HMGB2 – High mobility group protein B2 in Homo sapiens [P26583] (entries 1 to 265 of 1325)

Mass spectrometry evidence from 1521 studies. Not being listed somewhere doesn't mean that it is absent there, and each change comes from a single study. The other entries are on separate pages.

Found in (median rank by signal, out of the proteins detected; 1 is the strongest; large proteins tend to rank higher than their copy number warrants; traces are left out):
CD34+ hematopoietic stem/progenitor cells: no. 32 of 7000 (1 study)
intermediate monocytes: no. 31 of 4100 (1 study)
AML blasts: no. 42 of 5800 (2 studies, 24 to 61)
pelvis: no. 42 of 5400 (1 study)
pelvis bone marrow: no. 43 of 5500 (1 study)
B-ALL cells: no. 25 of 1800 (1 study)
iPSC-derived midbrain progenitor cells: no. 48 of 6700 (1 study)
SK-N-BE(2)-C cells: no. 52 of 4700 (1 study)
differentiated SH-SY5Y cells: no. 29 of 1300 (1 study)
chorionic villus: no. 21 of 680 (1 study)
Merkel cell carcinoma xenograft tumor (Homo sapiens with Mus musculus): no. 85 of 11000 (1 study)
HEL cells: no. 61 of 5500 (1 study)
PeTa cells: no. 51 of 3700 (1 study)
leukemic stem/progenitor cells: no. 77 of 7800 (1 study)
regulatory T cells: no. 50 of 3100 (1 study)
vertebra bone marrow: no. 67 of 5400 (1 study)
peripheral blood leukocytes: no. 58 of 4100 (1 study)
CD8+ T cell clones: no. 49 of 2800 (1 study)
AML cells: no. 72 of 6000 (3 studies, 40 to 570)
OPM-2 cells: no. 85 of 8100 (1 study)
PNT1A cells: no. 74 of 5300 (1 study)
induced regulatory T cells: no. 61 of 3500 (1 study)
CD4+CCR6+ T cells: no. 73 of 5000 (1 study)
AMO-1 cells: no. 65 of 3900 (2 studies, 51 to 79)
mobilized peripheral blood CD34+ cells: no. 96 of 8300 (1 study)
CD34+ bone marrow cells: no. 69 of 4100 (1 study)
SK-N-BE(2) cells: no. 88 of 6600 (2 studies, 24 to 150)
peripheral blood leukemia cells: no. 86 of 5600 (3 studies, 79 to 130)
IMR-32 cells: no. 67 of 3200 (1 study)
thymus: no. 66 of 3100 (1 study)
WaGa cells (Homo sapiens with Merkel cell polyomavirus): no. 77 of 4200 (1 study)
MKL-1 cells (Homo sapiens with Merkel cell polyomavirus): no. 75 of 3900 (1 study)
double-positive cells: no. 91 of 5800 (1 study)
SEM cells: no. 110 of 8100 (1 study)
ALL-SIL cells: no. 71 of 3300 (1 study)
HEK293T cells (Homo sapiens with Severe acute respiratory syndrome coronavirus 2): no. 90 of 5200 (1 study)
activated CD4+ T cells: no. 75 of 3400 (1 study)
conventional CD4+ T cells: no. 70 of 3000 (1 study)
KM12SM cells: no. 110 of 6700 (1 study)
neutrophils: no. 72 of 2900 (5 studies, 46 to 350)
NALM-6 cells: no. 120 of 8100 (1 study)
bone marrow: no. 85 of 3800 (2 studies, 46 to 120)
T-ALL cells: no. 97 of 4800 (2 studies, 46 to 150)
PANC-1 and stellate cell co-culture: no. 66 of 2200 (1 study)
peripheral blood AML blasts: no. 100 of 5500 (1 study)
CD4+ T cells: no. 74 of 2700 (5 studies, 36 to 990)
BT40 cells: no. 100 of 4600 (1 study)
telencephalic organoids: no. 110 of 5900 (1 study)
LP-1 cells: no. 130 of 8100 (1 study)
HSB-2 cells: no. 86 of 3300 (1 study)
lymphoma cell lines: no. 140 of 9100 (1 study)
frontal lobe: no. 82 of 3000 (1 study)
neural stem cells: no. 140 of 8400 (2 studies, 88 to 190)
umbilical cord blood: no. 72 of 2200 (1 study)
neurons: no. 120 of 5800 (1 study)
SET-2 cells: no. 120 of 5900 (1 study)
vertebra: no. 120 of 5700 (1 study)
memory T cells: no. 120 of 5500 (1 study)
brain organoids (Homo sapiens with Oropouche virus): no. 120 of 5200 (1 study)
EBC-1 cells: no. 110 of 5000 (2 studies, 81 to 150)
HMEC-1 cells: no. 94 of 3300 (1 study)
CD3+ T cells: no. 91 of 3100 (1 study)
HLE-B3 cells: no. 110 of 4600 (1 study)
naive T cells: no. 120 of 5400 (1 study)
HMy2.C1R cells: no. 150 of 7700 (1 study)
stem cell-derived islets: no. 120 of 4700 (1 study)
bone marrow leukemic blasts: no. 81 of 2200 (1 study)
low-density neutrophils: no. 100 of 3200 (1 study)
monocytes: no. 95 of 2900 (4 studies, 47 to 640)
U1 cells (Homo sapiens with Human immunodeficiency virus 1): no. 140 of 6400 (1 study)
PL-21 cells: no. 140 of 5700 (1 study)
MOLT-4 cells: no. 140 of 5600 (2 studies, 110 to 160)
T cells: no. 110 of 3700 (7 studies, 30 to 390)
pluripotent stem cell-derived neurons: no. 120 of 4100 (1 study)
naive B cells: no. 110 of 3300 (2 studies, 74 to 140)
JeKo-1 cells: no. 140 of 5500 (1 study)
peripheral blood mononuclear cells: no. 150 of 5900 (5 studies, 55 to 2200)
blood neutrophils: no. 120 of 3500 (10 studies, middle half 75 to 160)
Huh7 xenograft tumor (Homo sapiens with Mus musculus): no. 130 of 4400 (1 study)
RPMI-8226 cells: no. 140 of 4900 (3 studies, 120 to 560)
medulloblastoma: no. 180 of 7700 (2 studies, 140 to 220)
diffuse intrinsic pontine glioma cells: no. 100 of 2600 (1 study)
P12-ICHIKAWA cells: no. 120 of 3300 (1 study)
LS180 cells: no. 210 of 11000 (1 study)
ML-2 cells: no. 160 of 5800 (1 study)
OCI-AML2 cells: no. 150 of 5200 (2 studies, 130 to 180)
KARPAS-45 cells: no. 120 of 3400 (1 study)
22Rv1 cells: no. 150 of 5100 (9 studies, middle half 96 to 530)
LNCaP AI cells: no. 180 of 6700 (1 study)
NB4 cells: no. 150 of 4900 (2 studies, 88 to 220)
ventricular zone: no. 110 of 2600 (1 study)
SK-N-BE(2) cells (Homo sapiens with Human alphaherpesvirus 3): no. 160 of 5600 (1 study)
colon cancer cells: no. 170 of 6100 (1 study)
OCI-AML3 cells: no. 150 of 4300 (3 studies, 130 to 290)
patient-derived glioblastoma cells: no. 140 of 4100 (1 study)
skull bone marrow: no. 150 of 4300 (1 study)
CD8+ T cells: no. 110 of 2400 (4 studies, 75 to 2000)
KMS-34 cells: no. 160 of 4700 (1 study)
VCaP cells: no. 180 of 6300 (2 studies, 170 to 190)
LPS141 cells: no. 190 of 6600 (1 study)
hESC-derived organoids: no. 200 of 7200 (1 study)
H441 cells: no. 200 of 7600 (3 studies, 190 to 540)
KM12C cells: no. 190 of 6800 (1 study)
NCI-H660 cells: no. 230 of 9500 (1 study)
leukocytes: no. 70 of 880 (1 study)
HPB-ALL cells: no. 140 of 3200 (1 study)
HEK293A cells: no. 160 of 4400 (1 study)
RS4;11 cells: no. 180 of 5800 (1 study)
Jurkat cells: no. 170 of 5000 (20 studies, middle half 96 to 220)
NBL-S cells: no. 150 of 3900 (1 study)
SH-SY5Y cells: no. 210 of 7100 (16 studies, middle half 72 to 330)
neural stem cell spheroids: no. 130 of 2600 (1 study)
HEL92.1.7 cells: no. 190 of 5800 (1 study)
medulloblastoma tumor: no. 230 of 8300 (1 study)
colorectal cancer organoids: no. 200 of 6200 (3 studies, 170 to 1200)
OCI cells: no. 140 of 2900 (1 study)
MM.1S cells: no. 190 of 5600 (8 studies, middle half 110 to 220)
BeWo b30 cells: no. 160 of 4000 (1 study)
Ramos cells: no. 180 of 4500 (5 studies, 49 to 480)
LNCaP-abl cells: no. 120 of 1900 (1 study)
SK-MEL-147 cells: no. 250 of 8000 (1 study)
pericytes (Homo sapiens with Severe acute respiratory syndrome coronavirus 2): no. 220 of 6500 (1 study)
Ewing sarcoma cells: no. 240 of 7300 (1 study)
Ishikawa cells: no. 200 of 5400 (2 studies, 63 to 350)
metastatic pancreatic ductal adenocarcinoma tumor: no. 230 of 7000 (1 study)
glioma stem cells: no. 240 of 7000 (3 studies, 160 to 370)
ACH-3P cells: no. 140 of 2600 (1 study)
Flp-In T-REx 293 cells: no. 260 of 8300 (1 study)
3D bone model: no. 170 of 3300 (1 study)
SW48 cells: no. 170 of 3400 (1 study)
CD4+ CAR-T cells: no. 220 of 5100 (1 study)
NLF cells: no. 180 of 3600 (1 study)
ME-1 cells: no. 230 of 5800 (1 study)
CCRF-CEM cells: no. 190 of 3600 (1 study)
RC-K8 cells: no. 280 of 7800 (1 study)
spleen: no. 180 of 3200 (1 study)
SIG-M5 cells: no. 250 of 5800 (1 study)
kidney organoids: no. 200 of 3800 (2 studies, 140 to 260)
LS174T cells: no. 220 of 4700 (2 studies, 140 to 310)
Mono-Mac-6 cells: no. 250 of 6000 (1 study)
BE(2)-C cells: no. 240 of 5400 (2 studies, 140 to 340)
SKM-1 cells: no. 250 of 6000 (1 study)
MOLT-16 cells: no. 190 of 3400 (1 study)
head and neck squamous cell carcinoma tumor: no. 320 of 9200 (1 study)
PL45 cells: no. 170 of 2500 (1 study)
SW480 cells: no. 270 of 6500 (9 studies, middle half 260 to 290)
SU-DIPGXIII cells: no. 170 of 2600 (1 study)
MEG-01 cells: no. 290 of 7300 (2 studies, 150 to 420)
THP-1 cells: no. 240 of 4600 (18 studies, middle half 150 to 380)
U-937 cells: no. 240 of 4900 (7 studies, 160 to 340)
CD8+ CAR-T cells: no. 280 of 6400 (1 study)
prostate tumor orthograft (Homo sapiens with Mus musculus): no. 190 of 3000 (1 study)
monocyte-derived dendritic cells: no. 160 of 2100 (1 study)
myotubes: no. 210 of 3500 (2 studies, 110 to 310)
HCC1937 cells: no. 230 of 4100 (1 study)
pericytes (Homo sapiens with Human immunodeficiency virus 1 with Severe acute respiratory syndrome coronavirus 2): no. 290 of 6500 (1 study)
teratoma: no. 210 of 3400 (1 study)
HL-60 cells: no. 250 of 4600 (6 studies, 130 to 840)
KM12 cells: no. 270 of 5500 (2 studies, 110 to 440)
PLB-985 cells: no. 280 of 5900 (1 study)
K562 cells: no. 280 of 5900 (23 studies, middle half 240 to 550)
OCI-AML5 cells: no. 280 of 5900 (1 study)
retina: no. 240 of 4100 (2 studies, 87 to 380)
SUP-T1 cells: no. 190 of 2700 (2 studies, 45 to 340)
A431 cells: no. 290 of 6200 (4 studies, 68 to 1200)
hematopoietic stem cells: no. 220 of 3500 (1 study)
iPSC-derived cardiomyocyte differentiation culture: no. 250 of 4400 (1 study)
brainstem organoids: no. 210 of 3000 (1 study)
Expi293F cells: no. 220 of 3400 (1 study)
Kasumi-1 cells: no. 260 of 4500 (3 studies, 240 to 1100)
EOL-1 cells: no. 290 of 5900 (1 study)
HT-1080 cells: no. 270 of 5000 (5 studies, 210 to 1300)
HT-29 cells: no. 330 of 7500 (5 studies, 230 to 810)
HAP1 cells: no. 330 of 7000 (12 studies, middle half 230 to 570)
OVCAR-3 cells: no. 340 of 7300 (3 studies, 260 to 580)
OVCAR-8 cells: no. 310 of 6000 (3 studies, 220 to 460)
HD-MB03 cells: no. 260 of 4300 (2 studies, 160 to 380)
olfactory mucosa: no. 230 of 3300 (1 study)
neural progenitor cells: no. 310 of 5700 (5 studies, 98 to 560)
MM6 cells: no. 310 of 5900 (1 study)
SD-1 cells: no. 310 of 5700 (1 study)
trophectoderm-like cells: no. 380 of 8600 (1 study)
SK-N-SH cells (Homo sapiens with Severe acute respiratory syndrome coronavirus 2): no. 280 of 4600 (1 study)
iPSC-derived cardiomyocytes: no. 320 of 6000 (7 studies, 130 to 3500)
iPSC-derived myoblasts: no. 320 of 5700 (1 study)
HK-2 cells (Homo sapiens with Severe acute respiratory syndrome coronavirus 2): no. 280 of 4300 (1 study)
SK-N-SH cells (Homo sapiens with Japanese encephalitis virus): no. 240 of 3200 (1 study)
prostate cancer organoids: no. 360 of 7100 (1 study)
MV4-11 cells: no. 340 of 6300 (6 studies, 46 to 490)
BLM cells: no. 380 of 7700 (1 study)
B cells: no. 230 of 2900 (3 studies, 120 to 2000)
A375R cells: no. 330 of 5600 (1 study)
H460 cells: no. 300 of 4800 (2 studies, 130 to 470)
SK-OV-3 cells: no. 270 of 3900 (5 studies, 89 to 1200)
SW620 cells: no. 310 of 5000 (6 studies, 180 to 410)
intestine: no. 200 of 2200 (1 study)
SK-N-SH cells (Homo sapiens with West Nile virus): no. 250 of 3200 (1 study)
skin-derived mast cells: no. 280 of 4100 (1 study)
acute myeloid leukemia cells: no. 290 of 4300 (1 study)
iPSC-derived podocytes: no. 260 of 3400 (1 study)
gingival crevicular fluid (Homo sapiens with microbial community): no. 230 of 2500 (1 study)
LS1034 cells: no. 400 of 7900 (1 study)
skeletal muscle interstitial fluid: no. 90 of 380 (1 study)
T-REx-293 cells: no. 390 of 7100 (2 studies, 310 to 470)
HCT-15 cells: no. 350 of 5900 (2 studies, 330 to 380)
Huh7 cells (Homo sapiens with SARS coronavirus): no. 370 of 6500 (1 study)
LX-2 cells: no. 400 of 7300 (2 studies, 210 to 580)
293T cells: no. 340 of 5400 (2 studies, 250 to 430)
RKO cells: no. 340 of 5200 (9 studies, middle half 330 to 600)
uterine fluid: no. 230 of 2400 (1 study)
293T cells (Homo sapiens with Severe acute respiratory syndrome coronavirus 2): no. 410 of 7600 (1 study)
SW1463 cells: no. 430 of 8600 (1 study)
Capan-2 cells: no. 230 of 2400 (3 studies, 180 to 400)
ovary: no. 280 of 3600 (2 studies, 220 to 340)
MOLM-13 cells: no. 330 of 4800 (4 studies, 210 to 400)
LOUCY cells: no. 280 of 3600 (1 study)
OV81.2 cells: no. 400 of 7200 (1 study)
LN-18 cells: no. 230 of 2300 (1 study)
ERα-CALUX cells: no. 330 of 4700 (1 study)
SK-N-SH cells: no. 280 of 3300 (1 study)
ovarian tumor: no. 420 of 7300 (3 studies, 380 to 620)
HEK293 cells: no. 360 of 5400 (53 studies, middle half 260 to 640)
bronchoalveolar lavage fluid (Homo sapiens with Severe acute respiratory syndrome coronavirus 2): no. 130 of 720 (1 study)
cardiac organoids: no. 350 of 5200 (2 studies, 240 to 470)
ascending colon: no. 230 of 2300 (1 study)
AC16 cells: no. 400 of 6500 (2 studies, 200 to 590)
stem cell-derived cardiomyocyte aggregates: no. 310 of 4000 (1 study)
BxPC-3 cells: no. 290 of 3300 (3 studies, 270 to 290)
PEER cells: no. 290 of 3400 (1 study)
imBMEP-A cells: no. 300 of 3500 (1 study)
COR-L24 cells: no. 470 of 8500 (1 study)
liver metastasis: no. 440 of 7000 (1 study)
HEK293T cells (Homo sapiens with Human immunodeficiency virus 2): no. 150 of 820 (1 study)
gastric cancer cell lines: no. 460 of 7500 (1 study)
DLD-1 cells: no. 330 of 3800 (9 studies, middle half 280 to 400)
intrahepatic cholangiocarcinoma cell lines: no. 280 of 2700 (1 study)
SW480 and SW620 cells: no. 320 of 3700 (1 study)
AC16 cells (Homo sapiens with Severe acute respiratory syndrome coronavirus 2): no. 360 of 4400 (1 study)
HCT116 cells: no. 380 of 5100 (34 studies, middle half 310 to 570)
UT-7 cells: no. 410 of 5900 (1 study)
HMC3 cells: no. 500 of 8100 (2 studies, 430 to 560)
H9 embryonic stem cells: no. 370 of 4600 (1 study)
iPSC-derived dopaminergic neurons: no. 520 of 8800 (1 study)
embryoid bodies: no. 470 of 7200 (1 study)
HEK293T cells: no. 400 of 5100 (48 studies, middle half 260 to 730)
MD55A3 cells: no. 500 of 7700 (1 study)
monocyte-derived mature dendritic cells (Homo sapiens with Human alphaherpesvirus 1): no. 360 of 3900 (1 study)
MDA-MB-436 cells: no. 230 of 1600 (1 study)
cultured cancer cells: no. 520 of 8300 (1 study)
HEK293 Flp-In cells: no. 530 of 8400 (1 study)
THP-1 cells (Homo sapiens with Mycobacterium marinum): no. 320 of 3100 (1 study)
RD cells: no. 510 of 7700 (2 studies, 500 to 520)
NT2 cells: no. 460 of 6100 (2 studies, 380 to 530)
pancreatic ductal adenocarcinoma xenograft (Homo sapiens with Mus musculus): no. 310 of 2800 (1 study)
HEK293T cells (Homo sapiens with Human immunodeficiency virus 1): no. 170 of 800 (1 study)
cortical plate: no. 300 of 2600 (1 study)
OSU-CLL cells: no. 170 of 840 (1 study)
RPTEC/TERT1 cells: no. 340 of 3300 (2 studies, 270 to 420)
ovarian clear cell carcinoma cells: no. 470 of 6100 (1 study)
KG-1 cells: no. 470 of 6000 (1 study)
KG-1a cells: no. 470 of 6000 (1 study)
THP-1 macrophages: no. 380 of 4000 (10 studies, middle half 310 to 640)
MDA-MB-415 cells: no. 390 of 4000 (1 study)
THP-1 cells (Homo sapiens with Semliki Forest virus): no. 430 of 4900 (1 study)
patient-derived tumoroids: no. 500 of 6600 (1 study)